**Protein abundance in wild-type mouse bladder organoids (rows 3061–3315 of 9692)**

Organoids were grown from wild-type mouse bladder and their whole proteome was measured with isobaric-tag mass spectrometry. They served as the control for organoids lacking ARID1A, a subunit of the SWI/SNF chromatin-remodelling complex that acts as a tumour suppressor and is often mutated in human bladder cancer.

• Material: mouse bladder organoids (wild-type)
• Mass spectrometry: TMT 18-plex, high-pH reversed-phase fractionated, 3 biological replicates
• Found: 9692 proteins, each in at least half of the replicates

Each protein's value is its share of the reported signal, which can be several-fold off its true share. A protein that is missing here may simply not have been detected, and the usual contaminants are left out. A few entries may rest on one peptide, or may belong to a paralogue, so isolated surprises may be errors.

| Gene | Accession | Name | Abundance (ppm) |
| --- | --- | --- | --- |
| Gpkow | Q56A08 | G-patch domain and KOW motifs-containing protein | 55 |
| Spcs3 | Q6ZWQ7 | Signal peptidase complex subunit 3 | 55 |
| Kdm3a | Q6PCM1 | Lysine-specific demethylase 3A | 55 |
| Dab2ip | A2AUX5 | Disabled homolog 2-interacting protein | 55 |
| Coro7 | Q9D2V7 | Coronin-7 | 55 |
| Msto1 | Q2YDW2 | Protein misato homolog 1 | 55 |
| Asap2 | Q7SIG6 | Arf-GAP with SH3 domain, ANK repeat and PH domain-containing protein 2 | 55 |
| Hdhd3 | Q9CYW4 | Haloacid dehalogenase-like hydrolase domain-containing protein 3 | 55 |
| Spaca5 | A2AE20 | Sperm acrosome-associated protein 5 | 55 |
| Surf1 | A0A0A6YVR9 | SURF1-like protein | 55 |
| Riok1 | Q922Q2 | Serine/threonine-protein kinase RIO1 | 55 |
| Acp1 | Q9D358 | Low molecular weight phosphotyrosine protein phosphatase | 55 |
| Naga | Q9QWR8 | Alpha-N-acetylgalactosaminidase | 55 |
| Ears2 | Q9CXJ1 | Nondiscriminating glutamyl-tRNA synthetase EARS2, mitochondrial | 55 |
| Usp48 | Q3V0C5 | Ubiquitin carboxyl-terminal hydrolase 48 | 55 |
| Vps52 | Q8C754 | Vacuolar protein sorting-associated protein 52 homolog | 55 |
| Pld3 | O35405 | 5'-3' exonuclease PLD3 | 55 |
| Them6 | Q80ZW2 | Protein THEM6 | 55 |
| Alg5 | Q9DB25 | Dolichyl-phosphate beta-glucosyltransferase | 55 |
| M6pr | P24668 | Cation-dependent mannose-6-phosphate receptor | 55 |
| Bphl | Q8R164 | Serine hydrolase BPHL | 55 |
| Hmgb3 | O54879 | High mobility group protein B3 | 54 |
| Ube2z | Q3UE37 | Ubiquitin-conjugating enzyme E2 Z | 54 |
| Gemin4 | Q6P6L6 | Gem (Nuclear organelle) associated protein 4 | 54 |
| Med12 | A2AGH8 | Mediator of RNA polymerase II transcription subunit 12 | 54 |
| Seh1l | Q8R2U0 | Nucleoporin SEH1 | 54 |
| Snrpc | Q62241 | U1 small nuclear ribonucleoprotein C | 54 |
| Ccz1 | Q8C1Y8 | Vacuolar fusion protein CCZ1 homolog | 54 |
| Mmp14 | P53690 | Matrix metalloproteinase-14 | 54 |
| Cgnl1 | Q6AW69 | Cingulin-like protein 1 | 54 |
| Noc3l | Q8VI84 | Nucleolar complex protein 3 homolog | 54 |
| Phlda3 | Q9WV95 | Pleckstrin homology-like domain family A member 3 | 54 |
| Rel | A4QPD3 | Proto-oncogene c-Rel | 54 |
| Rrp1 | P56183 | Ribosomal RNA processing protein 1 homolog A | 54 |
| Mrps28 | Q9CY16 | Small ribosomal subunit protein bS1m | 54 |
| Ibtk | Q6ZPR6 | Inhibitor of Bruton tyrosine kinase | 54 |
| Kifbp | Q6ZPU9 | KIF-binding protein | 54 |
| Ap3s1 | Q9DCR2 | AP-3 complex subunit sigma-1 | 54 |
| Naa16 | Q9DBB4 | N-alpha-acetyltransferase 16, NatA auxiliary subunit | 54 |
| Ndufv3 | Q3U422 | Complex I-9kD | 54 |
| Mrps16 | Q9CPX7 | Small ribosomal subunit protein bS16m | 54 |
| Igsf3 | Q6ZQA6 | Immunoglobulin superfamily member 3 | 54 |
| Eif6 | O55135 | Eukaryotic translation initiation factor 6 | 54 |
| Nup85 | Q8R480 | Nuclear pore complex protein Nup85 | 54 |
| Ankmy2 | Q3TPE9 | Ankyrin repeat and MYND domain-containing protein 2 | 54 |
| Kri1 | F6WIU1 | Protein KRI1 homolog | 54 |
| Txnrd3 | Q99MD6 | Thioredoxin reductase 3 | 54 |
| Epn2 | J3QNT7 | Epsin-2 | 54 |
| Abraxas2 | Q3TCJ1 | BRISC complex subunit Abraxas 2 | 54 |
| Sumo3 | G3UWI9 | Small ubiquitin-related modifier 3 | 54 |
| Srrm1 | E9PUK6 | Serine/arginine repetitive matrix protein 1 | 54 |
| Etv6 | P97360 | Transcription factor ETV6 | 54 |
| Actr10 | Q9QZB7 | Actin-related protein 10 | 54 |
| Hmga1 | A0A384DV79 | High mobility group protein HMG-I/HMG-Y | 54 |
| Cdk5 | P49615 | Cyclin-dependent kinase 5 | 54 |
| Nkrf | A0A668KL68 | NF-kappa-B-repressing factor | 54 |
| Tbl2 | Q9R099 | Transducin beta-like protein 2 | 54 |
| Mideas | E9Q2I4 | Mitotic deacetylase-associated SANT domain protein | 54 |
| Arid2 | E9Q7E2 | AT-rich interactive domain-containing protein 2 | 53 |
| Plekho2 | Q8K124 | Pleckstrin homology domain-containing family O member 2 | 53 |
| Mdc1 | Q5PSV9 | Mediator of DNA damage checkpoint protein 1 | 53 |
| Ggcx | Q9QYC7 | Vitamin K-dependent gamma-carboxylase | 53 |
| Ube2v2 | Q9D2M8 | Ubiquitin-conjugating enzyme E2 variant 2 | 53 |
| Dlgap5 | A0A0R4J0G7 | Disks large-associated protein 5 | 53 |
| Gabpb1 | Q00420 | GA-binding protein subunit beta-1 | 53 |
| Gnai3 | Q9DC51 | Guanine nucleotide-binding protein G(i) subunit alpha-3 | 53 |
| Cdk5rap2 | Q8K389 | CDK5 regulatory subunit-associated protein 2 | 53 |
| Parp12 | Q8BZ20 | Protein mono-ADP-ribosyltransferase PARP12 | 53 |
| Mib1 | Q80SY4 | E3 ubiquitin-protein ligase MIB1 | 53 |
| Hibadh | Q99L13 | 3-hydroxyisobutyrate dehydrogenase, mitochondrial | 53 |
| Rbpms | Q9WVB0 | RNA-binding protein with multiple splicing | 53 |
| Commd5 | Q8R395 | COMM domain-containing protein 5 | 53 |
| Dnajc11 | Q5U458 | DnaJ homolog subfamily C member 11 | 53 |
| Arhgef17 | Q80U35 | Rho guanine nucleotide exchange factor 17 | 53 |
| Gcat | O88986 | 2-amino-3-ketobutyrate coenzyme A ligase, mitochondrial | 53 |
| Tap1 | Q3TBA3 | Antigen peptide transporter 1 | 53 |
| Znf148 | Q61624 | Zinc finger protein 148 | 53 |
| Dlg5 | E9Q9R9 | Disks large homolog 5 | 53 |
| Tox4 | Q8BU11 | TOX high mobility group box family member 4 | 53 |
| Adar | Q99MU3 | Double-stranded RNA-specific adenosine deaminase | 53 |
| Itgb6 | Q9Z0T9 | Integrin beta-6 | 53 |
| S100a10 | P08207 | Protein S100-A10 | 53 |
| Mettl7a1 | Q8C6B0 | Methyltransferase-like 7A1 | 53 |
| Amdhd2 | F7CUP3 | Amidohydrolase domain-containing protein 2 | 53 |
| Fam3c | G5E911 | Protein FAM3C | 53 |
| Polr3e | Q9CZT4 | DNA-directed RNA polymerase III subunit RPC5 | 53 |
| Bola2 | Q8BGS2 | BolA-like protein 2 | 53 |
| Fam193a | M0QWZ1 | Protein FAM193A | 53 |
| Slx9 | P58468 | Ribosome biogenesis protein SLX9 homolog | 53 |
| Crlf3 | Q9Z2L7 | Cytokine receptor-like factor 3 | 53 |
| Ahsa2 | Q8N9S3 | Activator of 90 kDa heat shock protein ATPase homolog 2 | 53 |
| Commd3 | Q63829 | COMM domain-containing protein 3 | 53 |
| Ptpn14 | Q62130 | Tyrosine-protein phosphatase non-receptor type 14 | 53 |
| Mmab | Q9D273 | Corrinoid adenosyltransferase MMAB | 52 |
| Wdr18 | Q4VBE8 | WD repeat-containing protein 18 | 52 |
| F11r | O88792 | Junctional adhesion molecule A | 52 |
| Spen | A2ADB0 | Msx2-interacting protein | 52 |
| Lonp2 | Q9DBN5 | Lon protease homolog 2, peroxisomal | 52 |
| Ndufaf4 | Q9D1H6 | NADH dehydrogenase [ubiquinone] 1 alpha subcomplex assembly factor 4 | 52 |
| Hs2st1 | Q8R3H7 | Heparan sulfate 2-O-sulfotransferase 1 | 52 |
| Ndrg2 | Q9QYG0 | Protein NDRG2 | 52 |
| Gan | Q8CA72 | Gigaxonin | 52 |
| Mtr | A6H5Y3 | Methionine synthase | 52 |
| Zranb2 | D3Z4U0 | Zinc finger Ran-binding domain-containing protein 2 | 52 |
| Heatr5a | Q5PRF0 | HEAT repeat-containing protein 5A | 52 |
| Cnp | P16330 | 2',3'-cyclic-nucleotide 3'-phosphodiesterase | 52 |
| Rps6ka5 | Q8C050 | Ribosomal protein S6 kinase alpha-5 | 52 |
| Atl2 | Q6PA06 | Atlastin-2 | 52 |
| Sh3d21 | Z4YK11 | SH3 domain-containing protein 21 | 52 |
| Dpy30 | Q99LT0 | Protein dpy-30 homolog | 52 |
| Safb2 | Q80YR5 | Scaffold attachment factor B2 | 52 |
| Fbxo30 | Q8BJL1 | F-box only protein 30 | 52 |
| Lims1 | Q9D7B2 | LIM and senescent cell antigen-like-containing domain protein | 52 |
| Hsd17b11 | Q9EQ06 | Estradiol 17-beta-dehydrogenase 11 | 52 |
| Septin5 | Q9Z2Q6 | Septin-5 | 52 |
| Rufy2 | Q8R4C2 | RUN and FYVE domain-containing protein 2 | 52 |
| Nat2 | P50295 | Arylamine N-acetyltransferase 2 | 52 |
| Ubxn6 | Q99PL6 | UBX domain-containing protein 6 | 52 |
| Fmnl2 | F8VPR2 | Formin-like protein 2 | 52 |
| Emc2 | Q9CRD2 | ER membrane protein complex subunit 2 | 52 |
| Cisd1 | Q91WS0 | CDGSH iron-sulfur domain-containing protein 1 | 52 |
| Gripap1 | Q8VD04 | GRIP1-associated protein 1 | 52 |
| Hltf | Q6PCN7 | Helicase-like transcription factor | 52 |
| Lats1 | Q8BYR2 | Serine/threonine-protein kinase LATS1 | 52 |
| Mrpl48 | Q8JZS9 | Large ribosomal subunit protein mL48 | 52 |
| Helb | Q6NVF4 | DNA helicase B | 52 |
| Rnf214 | Q8BFU3 | RING finger protein 214 | 52 |
| Psen1 | P49769 | Presenilin-1 | 52 |
| Ube2h | P62257 | Ubiquitin-conjugating enzyme E2 H | 52 |
| Snx4 | Q91YJ2 | Sorting nexin-4 | 52 |
| Smg9 | Q9DB90 | Nonsense-mediated mRNA decay factor SMG9 | 52 |
| Med23 | E9QNV2 | Mediator complex subunit 23 | 52 |
| Mrpl13 | Q9D1P0 | Large ribosomal subunit protein uL13m | 51 |
| Mcm3ap | Q9WUU9 | Germinal-center associated nuclear protein | 51 |
| Mrpl4 | Q9DCU6 | Large ribosomal subunit protein uL4m | 51 |
| Mtmr6 | Q8VE11 | Phosphatidylinositol-3,5-bisphosphate 3-phosphatase MTMR6 | 51 |
| Cbr3 | Q8K354 | Carbonyl reductase [NADPH] 3 | 51 |
| Hpf1 | Q8CFE2 | Histone PARylation factor 1 | 51 |
| Ap3m1 | Q9JKC8 | AP-3 complex subunit mu-1 | 51 |
| Ncoa6 | Q5XJV5 | Nuclear receptor coactivator 6 | 51 |
| Armc1 | Q9D7A8 | Armadillo repeat-containing protein 1 | 51 |
| Sarg | Q8BI29 | Specifically androgen-regulated gene protein | 51 |
| Bcl9l | Q67FY2 | B-cell CLL/lymphoma 9-like protein | 51 |
| Fhip2a | Q8CDM8 | FHF complex subunit HOOK interacting protein 2A | 51 |
| Ankrd13a | Q80UP5 | Ankyrin repeat domain-containing protein 13A | 51 |
| Proser2 | Q8C5R2 | Proline and serine-rich protein 2 | 51 |
| Gaa | P70699 | Lysosomal alpha-glucosidase | 51 |
| Cfl2 | P45591 | Cofilin-2 | 51 |
| Rpp30 | O88796 | Ribonuclease P protein subunit p30 | 51 |
| Oxa1l | Q8BGA9 | Mitochondrial inner membrane protein OXA1L | 51 |
| Fads1 | Q920L1 | Acyl-CoA (8-3)-desaturase | 51 |
| Mrps6 | P58064 | Small ribosomal subunit protein bS6m | 51 |
| Rnaset2b | A0A338P7E3 | Ribonuclease T2-B | 51 |
| Clcn5 | Q9WVD4 | H(+)/Cl(-) exchange transporter 5 | 51 |
| Snap29 | Q9ERB0 | Synaptosomal-associated protein 29 | 51 |
| Nt5c3b | Q3UFY7 | 7-methylguanosine phosphate-specific 5'-nucleotidase | 51 |
| Trip4 | Q9QXN3 | Activating signal cointegrator 1 | 51 |
| Polr2c | P97760 | DNA-directed RNA polymerase II subunit RPB3 | 51 |
| Katna1 | E9QKG2 | Katanin p60 ATPase-containing subunit A1 | 51 |
| Man2a2 | Q8BRK9 | Alpha-mannosidase 2x | 51 |
| Morf4l2 | Q9R0Q4 | Mortality factor 4-like protein 2 | 51 |
| Psmg2 | Q9EST4 | Proteasome assembly chaperone 2 | 51 |
| Raly | Q64012 | RNA-binding protein Raly | 51 |
| Wdfy3 | A0A1D5RLV7 | WD repeat and FYVE domain-containing protein 3 | 51 |
| Q3TQI7 | Q3TQI7 | Splicing factor C9orf78 homolog | 51 |
| Cep63 | A0A1L1SUS8 | Centrosomal protein of 63 kDa | 51 |
| Ercc5 | E9QM61 | DNA repair protein-complementing XP-G cells homolog | 51 |
| Pik3ca | P42337 | Phosphatidylinositol 4,5-bisphosphate 3-kinase catalytic subunit alpha isoform | 51 |
| Nsd1 | E9QAE4 | Histone-lysine N-methyltransferase, H3 lysine-36-specific | 51 |
| Ubr1 | O70481 | E3 ubiquitin-protein ligase UBR1 | 51 |
| Galk2 | Q8BUU7 | N-acetylgalactosamine kinase | 51 |
| Fam172a | E9QMA2 | Cotranscriptional regulator FAM172A | 51 |
| Ndufab1 | F8WJ64 | Acyl carrier protein | 51 |
| Sqle | P52019 | Squalene monooxygenase | 50 |
| Hsbp1 | Q9CQZ1 | Heat shock factor-binding protein 1 | 50 |
| Naa20 | P61600 | N-alpha-acetyltransferase 20 | 50 |
| Rictor | Q6QI06 | Rapamycin-insensitive companion of mTOR | 50 |
| Bop1 | P97452 | Ribosome biogenesis protein BOP1 | 50 |
| Arsb | A0A0R4J138 | Arylsulfatase B | 50 |
| Nudt9 | Q8BVU5 | ADP-ribose pyrophosphatase, mitochondrial | 50 |
| Brd3 | Q8K2F0 | Bromodomain-containing protein 3 | 50 |
| Setx | A2AKX3 | Probable helicase senataxin | 50 |
| Smg6 | P61406 | Telomerase-binding protein EST1A | 50 |
| Arid4b | A2CG63 | AT-rich interactive domain-containing protein 4B | 50 |
| Ddx56 | Q9D0R4 | Probable ATP-dependent RNA helicase DDX56 | 50 |
| Nubp1 | Q9R060 | Cytosolic Fe-S cluster assembly factor NUBP1 | 50 |
| Clic3 | Q9D7P7 | Chloride intracellular channel protein 3 | 50 |
| Nelfe | P19426 | Negative elongation factor E | 50 |
| Gmpr2 | Q99L27 | GMP reductase 2 | 50 |
| Dad1 | P61804 | Dolichyl-diphosphooligosaccharide--protein glycosyltransferase subunit DAD1 | 50 |
| Cdc34 | Q8CFI2 | Ubiquitin-conjugating enzyme E2 R1 | 50 |
| Arl6ip1 | Q9JKW0 | ADP-ribosylation factor-like protein 6-interacting protein 1 | 50 |
| Tbcel | Q8C5W3 | Tubulin-specific chaperone cofactor E-like protein | 50 |
| Sel1l | J3QJX3 | Protein sel-1 homolog 1 | 50 |
| Tapbpl | Q8VD31 | Tapasin-related protein | 50 |
| Tut1 | Q8R3F9 | Speckle targeted PIP5K1A-regulated poly(A) polymerase | 50 |
| Snrpd3 | P62320 | Small nuclear ribonucleoprotein Sm D3 | 50 |
| Stambp | Q9CQ26 | STAM-binding protein | 50 |
| Pml | Q60953 | Protein PML | 50 |
| Nhsl1 | A0A140LIZ7 | NHS-like protein 1 | 50 |
| Slfn9 | B1ARD6 | Schlafen family member 9 | 50 |
| Pdk1 | Q8BFP9 | [Pyruvate dehydrogenase (acetyl-transferring)] kinase isozyme 1, mitochondrial | 50 |
| Qrich1 | G3X8R5 | Glutamine-rich protein 1 | 50 |
| Irgq | Q8VIM9 | Immunity-related GTPase family Q protein | 50 |
| Cnot9 | Q9JKY0 | CCR4-NOT transcription complex subunit 9 | 50 |
| Ints2 | Q80UK8 | Integrator complex subunit 2 | 50 |
| Bag5 | Q8CI32 | BAG family molecular chaperone regulator 5 | 50 |
| Ikbke | Q9R0T8 | Inhibitor of nuclear factor kappa-B kinase subunit epsilon | 50 |
| Hacd2 | Q9D3B1 | Very-long-chain (3R)-3-hydroxyacyl-CoA dehydratase 2 | 50 |
| E2f4 | Q8R0K9 | Transcription factor E2F4 | 50 |
| Hspb8 | Q9JK92 | Heat shock protein beta-8 | 50 |
| Atm | B9EHX4 | Serine-protein kinase ATM | 50 |
| Riok3 | Q9DBU3 | Serine/threonine-protein kinase RIO3 | 50 |
| Mtnd5 | P03921 | NADH-ubiquinone oxidoreductase chain 5 | 50 |
| Swi5 | A0A0A0MQ99 | DNA repair protein SWI5 homolog | 49 |
| Mgst3 | Q9CPU4 | Glutathione S-transferase 3, mitochondrial | 49 |
| Ncoa5 | Q91W39 | Nuclear receptor coactivator 5 | 49 |
| Lpcat3 | Q91V01 | Lysophospholipid acyltransferase 5 | 49 |
| Mrpl43 | Q5RL20 | 39S ribosomal protein L43, mitochondrial | 49 |
| Ints6 | Q6PCM2 | Integrator complex subunit 6 | 49 |
| Tarbp1 | E9Q368 | tRNA (guanosine(18)-2'-O)-methyltransferase TARBP1 | 49 |
| Ltv1 | Q6NSQ7 | Protein LTV1 homolog | 49 |
| Egfr | Q01279 | Epidermal growth factor receptor | 49 |
| R3hdm4 | Q4VBF2 | R3H domain-containing protein 4 | 49 |
| Crebbp | P45481 | Histone lysine acetyltransferase CREBBP | 49 |
| Mnat1 | P51949 | CDK-activating kinase assembly factor MAT1 | 49 |
| Tmem51 | Q99LG1 | Transmembrane protein 51 | 49 |
| Osbpl8 | B9EJ86 | Oxysterol-binding protein-related protein 8 | 49 |
| Pde5a | Q8CG03 | cGMP-specific 3',5'-cyclic phosphodiesterase | 49 |
| Depdc7 | Q91WS7 | DEP domain-containing protein 7 | 49 |
| Surf4 | Q64310 | Surfeit locus protein 4 | 49 |
| Ada | P03958 | Adenosine deaminase | 49 |
| Krr1 | Q8BGA5 | KRR1 small subunit processome component homolog | 49 |
| Cnpy3 | Q9DAU1 | Protein canopy homolog 3 | 49 |
| Nbea | Q9EPN1 | Neurobeachin | 49 |
| Rbsn | Q80Y56 | Rabenosyn-5 | 49 |
| Nceh1 | Q8BLF1 | Neutral cholesterol ester hydrolase 1 | 49 |
| Sar1b | Q9CQC9 | Small COPII coat GTPase SAR1B | 49 |
| Ehbp1l1 | E9QP49 | EH domain-binding protein 1-like protein 1 | 49 |
| Ppil4 | Q9CXG3 | Peptidyl-prolyl cis-trans isomerase-like 4 | 49 |
| Rab27b | Q99P58 | Ras-related protein Rab-27B | 49 |
| Urb2 | E9Q7L1 | URB2 ribosome biogenesis 2 homolog (S. cerevisiae) | 49 |
| Wdr43 | Q6ZQL4 | WD repeat-containing protein 43 | 49 |
| Aldoart2 | A6ZI47 | Fructose-bisphosphate aldolase | 49 |
| Arl2 | Q9D0J4 | ADP-ribosylation factor-like protein 2 | 49 |
| Pdpk1 | Q9Z2A0 | 3-phosphoinositide-dependent protein kinase 1 | 49 |
| Zswim8 | Q3UHH1 | Zinc finger SWIM domain-containing protein 8 | 49 |
| Smyd5 | Q3TYX3 | Protein-lysine N-trimethyltransferase SMYD5 | 49 |
| Ap1s1 | P61967 | AP-1 complex subunit sigma-1A | 49 |
| Marf1 | Q8BJ34 | Meiosis regulator and mRNA stability factor 1 | 48 |
| Robo2 | A0A2I3BR72 | Roundabout homolog 2 | 48 |
| Rae1 | Q8C570 | mRNA export factor | 48 |
| Maoa | Q64133 | Amine oxidase [flavin-containing] A | 48 |
| Gpx4 | O70325 | Phospholipid hydroperoxide glutathione peroxidase GPX4 | 48 |
| Tssc4 | Q9JHE7 | U5 small nuclear ribonucleoprotein TSSC4 | 48 |